## Expressed protein (SWIB2), Arabidopsis thaliana

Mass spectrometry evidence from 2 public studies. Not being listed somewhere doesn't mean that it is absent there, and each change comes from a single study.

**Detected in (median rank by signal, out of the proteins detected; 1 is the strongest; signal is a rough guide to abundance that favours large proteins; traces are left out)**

- seed — no. 3000 of 7800 (1 study)

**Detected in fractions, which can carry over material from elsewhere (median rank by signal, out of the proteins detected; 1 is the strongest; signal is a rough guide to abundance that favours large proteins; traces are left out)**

- seed, monosomes — no. 1600 of 5900 (1 study)

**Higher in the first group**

- Cvi-0 vs Col-0, imbibed seeds, polysomal fraction, in seeds of Arabidopsis thaliana accession Cvi-0 vs seeds of Arabidopsis thaliana accession Col-0: 2.5-fold (n=3)

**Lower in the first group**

- Cvi-0 vs Col-0, imbibed seeds, monosomal fraction, in seeds of Arabidopsis thaliana accession Cvi-0 vs seeds of Arabidopsis thaliana accession Col-0: 7-fold (n=3)